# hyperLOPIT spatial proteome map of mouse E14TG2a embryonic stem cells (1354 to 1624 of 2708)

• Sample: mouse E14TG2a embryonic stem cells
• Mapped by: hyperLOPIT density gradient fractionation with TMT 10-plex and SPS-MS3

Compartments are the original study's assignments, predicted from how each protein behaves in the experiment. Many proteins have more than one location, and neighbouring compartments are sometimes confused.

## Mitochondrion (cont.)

| Gene | Accession | Note |
| --- | --- | --- |
| Bak1 | O08734 |  |
| Bcat2 | O35855 |  |
| Bckdha | P50136 |  |
| Bckdhb | Q6P3A8 |  |
| Bckdk | O55028 |  |
| Bcl2l13 | P59017 |  |
| Bdh1 | Q80XN0 |  |
| Bola3 | Q8CEI1 |  |
| Bphl | Q8R164 |  |
| C1qbp | O35658 |  |
| Cars2 | Q8BYM8 |  |
| Cbr4 | Q91VT4 |  |
| Ccdc127 | Q3TC33 |  |
| Ccdc51 | Q3URS9 |  |
| Ccdc90b | Q8C3X2 |  |
| Cep57 | Q8CEE0 | annotated in UniProt as nucleus and cytoplasm |
| Chchd1 | Q9CQA6 |  |
| Chchd2 | Q9D1L0 |  |
| Chchd3 | Q9CRB9 |  |
| Chchd4 | Q8VEA4 |  |
| Chchd5 | Q9CQP3 |  |
| Chchd6 | Q91VN4 |  |
| Cisd1 | Q91WS0 |  |
| Cisd3 | B1AR13 |  |
| Ckmt1 | P30275 |  |
| Clpb | Q60649 |  |
| Clpp | O88696 |  |
| Clpx | Q9JHS4 |  |
| Clybl | Q8R4N0 |  |
| Cmc2 | Q8K199 |  |
| Coa3 | Q9D2R6 |  |
| Coa5 | Q99M07 |  |
| Coa6 | Q8BGD8 |  |
| Coa7 | Q921H9 |  |
| Comtd1 | Q8BIG7 | annotated in UniProt as membrane |
| Coq3 | Q8BMS4 |  |
| Coq4 | Q8BGB8 |  |
| Coq5 | Q9CXI0 |  |
| Coq7 | P97478 |  |
| Coq8a | Q60936 |  |
| Coq9 | Q8K1Z0 |  |
| Cox11 | Q6P8I6 |  |
| Cox14 | Q8BH51 |  |
| Cox15 | Q8BJ03 |  |
| Cox17 | P56394 |  |
| Cox20 | Q9D7J4 |  |
| Cox4i1 | P19783 |  |
| Cox5a | P12787 |  |
| Cox5b | P19536 |  |
| Cox6b1 | P56391 |  |
| Cox6c | Q9CPQ1 |  |
| Cox7a2 | P48771 |  |
| Cox7a2l | Q61387 |  |
| Cox7c | P17665 |  |
| Cpox | P36552 |  |
| Cpt1a | P97742 |  |
| Cpt2 | P52825 |  |
| Cs | Q9CZU6 |  |
| Cyb5r1 | Q9DB73 | annotated in UniProt as membrane |
| Cyc1 | Q9D0M3 |  |
| Cycs | P62897 |  |
| D2hgdh | Q8CIM3 |  |
| Dap3 | Q9ER88 |  |
| Dars2 | Q8BIP0 |  |
| Dbt | P53395 |  |
| Ddx28 | Q9CWT6 |  |
| Decr1 | Q9CQ62 |  |
| Dhodh | O35435 |  |
| Dhrs4 | Q99LB2 | annotated in UniProt as peroxisome |
| Dhtkd1 | A2ATU0 |  |
| Dhx30 | Q99PU8 |  |
| Diablo | Q9JIQ3 |  |
| Diras2 | Q5PR73 | annotated in UniProt as cell membrane |
| Dlat | Q8BMF4 |  |
| Dld | O08749 |  |
| Dlst | Q9D2G2 |  |
| Dnaja3 | Q99M87 |  |
| Dnajc11 | Q5U458 |  |
| Dnajc15 | Q78YY6 |  |
| Dnajc19 | Q9CQV7 |  |
| Ears2 | Q9CXJ1 |  |
| Ech1 | O35459 |  |
| Echdc2 | Q3TLP5 |  |
| Echs1 | Q8BH95 |  |
| Eci1 | P42125 |  |
| Eci2 | Q9WUR2 |  |
| Ecsit | Q9QZH6 |  |
| Elac2 | Q80Y81 |  |
| Endog | O08600 |  |
| Eral1 | Q9CZU4 |  |
| Etfa | Q99LC5 |  |
| Etfb | Q9DCW4 |  |
| Etfdh | Q921G7 |  |
| Ethe1 | Q9DCM0 |  |
| Exog | Q8C163 |  |
| Fahd1 | Q8R0F8 |  |
| Fam136a | Q9CR98 |  |
| Fam162a | Q9D6U8 |  |
| Fam210a | Q8BGY7 |  |
| Fars2 | Q99M01 |  |
| Fastkd2 | Q922E6 |  |
| Fastkd5 | Q7TMV3 |  |
| Fdx2 | Q9CPW2 |  |
| Fdxr | Q61578 |  |
| Fech | P22315 |  |
| Fh | P97807 |  |
| Foxred1 | Q3TQB2 |  |
| Fundc2 | Q9D6K8 |  |
| Fxn | O35943 |  |
| Gadd45gip1 | Q9CR59 |  |
| Gatb | Q99JT1 |  |
| Gatc | Q8CBY0 |  |
| Gatd3 | Q9D172 |  |
| Gcat | O88986 |  |
| Gcdh | Q60759 |  |
| Gcsh | Q91WK5 |  |
| Gfer | P56213 |  |
| Gfm1 | Q8K0D5 |  |
| Gfm2 | Q8R2Q4 |  |
| Gk | Q64516 |  |
| Gldc | Q91W43 |  |
| Glrx5 | Q80Y14 |  |
| Gls | D3Z7P3 |  |
| Gls2 | Q571F8 |  |
| Glud1 | P26443 |  |
| Got2 | P05202 |  |
| Gpam | Q61586 |  |
| Gpd2 | Q64521 |  |
| Gpt2 | Q8BGT5 |  |
| Grpel1 | Q99LP6 |  |
| Grpel2 | O88396 |  |
| Grsf1 | Q8C5Q4 |  |
| Gspt2 | Q149F3 | annotated in UniProt as cytoplasm |
| Gstk1 | Q9DCM2 |  |
| Gtpbp10 | Q8K013 | annotated in UniProt as nucleus and nucleolus |
| Gtpbp3 | Q923K4 |  |
| Gtpbp6 | Q3U6U5 |  |
| Guf1 | Q8C3X4 |  |
| Hadh | Q61425 |  |
| Hadha | Q8BMS1 |  |
| Hadhb | Q99JY0 |  |
| Hars2 | Q99KK9 |  |
| Hax1 | O35387 |  |
| Hccs | P53702 |  |
| Hdhd5 | Q91WM2 |  |
| Hibadh | Q99L13 |  |
| Hibch | Q8QZS1 |  |
| Hint2 | Q9D0S9 |  |
| Hmgcl | P38060 |  |
| Hpdl | Q8K248 |  |
| Hscb | Q8K3A0 |  |
| Hsd17b10 | O08756 |  |
| Hsd17b8 | P50171 |  |
| Hsdl1 | Q8BTX9 |  |
| Hspa9 | P38647 |  |
| Hspd1 | P63038 |  |
| Hspe1 | Q64433 |  |
| Htra2 | Q9JIY5 |  |
| Iars2 | Q8BIJ6 |  |
| Idh2 | P54071 |  |
| Idh3a | Q9D6R2 |  |
| Idh3g | P70404 |  |
| Isca1 | Q9D924 |  |
| Isca2 | Q9DCB8 |  |
| Iscu | Q9D7P6 |  |
| Isoc2a | P85094 | annotated in UniProt as cytoplasm and nucleus |
| Ivd | Q9JHI5 |  |
| Kgd4 | Q9CQX8 |  |
| Kyat3 | Q71RI9 |  |
| L2hgdh | Q91YP0 |  |
| Lactb | Q9EP89 |  |
| Lap3 | Q9CPY7 | annotated in UniProt as cytoplasm |
| Lars2 | Q8VDC0 |  |
| Letm1 | Q9Z2I0 |  |
| Lias | Q99M04 |  |
| Lipt1 | Q8VCM4 |  |
| Lipt2 | Q9D009 |  |
| Lonp1 | Q8CGK3 |  |
| Lrpprc | Q6PB66 |  |
| Lyrm4 | Q8K215 |  |
| Macrod1 | Q922B1 | annotated in UniProt as nucleus |
| Maip1 | Q8BHE8 |  |
| Malsu1 | Q9CWV0 |  |
| Maoa | Q64133 |  |
| Marchf5 | Q3KNM2 |  |
| Mars2 | Q499X9 |  |
| Mavs | Q8VCF0 |  |
| Mcat | Q8R3F5 |  |
| Mccc1 | Q99MR8 |  |
| Mccc2 | Q3ULD5 |  |
| Mcu | Q3UMR5 |  |
| Mdh2 | P08249 |  |
| Me2 | Q99KE1 |  |
| Mecr | Q9DCS3 |  |
| Mettl17 | Q3U2U7 |  |
| Mfn1 | Q811U4 |  |
| Mgme1 | Q9CXC3 |  |
| Mgst3 | Q9CPU4 |  |
| Micos13 | Q8R404 |  |
| Miga1 | Q4QQM5 |  |
| Mipep | A6H611 |  |
| Mix23 | Q8R3Q6 |  |
| Mmut | P16332 |  |
| Mocs1 | Q5RKZ7 |  |
| Mpc1 | P63030 |  |
| Mpst | Q99J99 |  |
| Mpv17 | P19258 |  |
| Mrm3 | Q5ND52 |  |
| Mrpl1 | Q99N96 |  |
| Mrpl10 | Q3TBW2 |  |
| Mrpl11 | Q9CQF0 |  |
| Mrpl12 | Q9DB15 |  |
| Mrpl13 | Q9D1P0 |  |
| Mrpl14 | Q9D1I6 |  |
| Mrpl15 | Q9CPR5 |  |
| Mrpl16 | Q99N93 |  |
| Mrpl17 | Q9D8P4 |  |
| Mrpl18 | Q9CQL5 |  |
| Mrpl19 | Q9D338 |  |
| Mrpl2 | Q9D773 |  |
| Mrpl20 | Q9CQL4 |  |
| Mrpl21 | Q9D1N9 |  |
| Mrpl22 | Q8BU88 |  |
| Mrpl23 | O35972 |  |
| Mrpl24 | Q9CQ06 |  |
| Mrpl27 | Q99N92 |  |
| Mrpl28 | Q9D1B9 |  |
| Mrpl3 | Q99N95 |  |
| Mrpl30 | Q9D7N6 |  |
| Mrpl32 | Q9DCI9 |  |
| Mrpl33 | Q9CQP0 |  |
| Mrpl34 | Q99N91 |  |
| Mrpl35 | Q9CQL6 |  |
| Mrpl37 | Q921S7 |  |
| Mrpl38 | Q8K2M0 |  |
| Mrpl39 | Q9JKF7 |  |
| Mrpl4 | Q9DCU6 |  |
| Mrpl40 | Q9Z2Q5 |  |
| Mrpl41 | Q9CQN7 |  |
| Mrpl43 | Q99N89 |  |
| Mrpl44 | Q9CY73 |  |
| Mrpl45 | Q9D0Q7 |  |
| Mrpl46 | Q9EQI8 |  |
| Mrpl47 | Q8K2Y7 |  |
| Mrpl48 | Q8JZS9 |  |
| Mrpl49 | Q9CQ40 |  |
| Mrpl50 | Q8VDT9 |  |
| Mrpl51 | Q9CPY1 |  |
| Mrpl52 | Q9D0Y8 |  |
| Mrpl53 | Q9D1H8 |  |
| Mrpl54 | Q9CPW3 |  |
| Mrpl55 | Q9CZ83 |  |
| Mrpl57 | Q9CQF8 |  |
| Mrpl58 | Q8R035 |  |
| Mrpl9 | Q99N94 |  |
| Mrps10 | Q80ZK0 |  |
| Mrps11 | Q9DCA2 |  |
| Mrps14 | Q9CR88 |  |
| Mrps15 | Q9DC71 |  |
| Mrps16 | Q9CPX7 |  |
| Mrps17 | Q9CQE3 |  |
| Mrps18a | Q99N85 |  |
| Mrps18b | Q99N84 |  |
| Mrps2 | Q924T2 |  |
| Mrps21 | P58059 |  |
| Mrps22 | Q9CXW2 |  |
| Mrps23 | Q8VE22 |  |
| Mrps24 | Q9CQV5 |  |
| Mrps25 | Q9D125 |  |
| Mrps26 | Q80ZS3 |  |
| Mrps27 | Q8BK72 |  |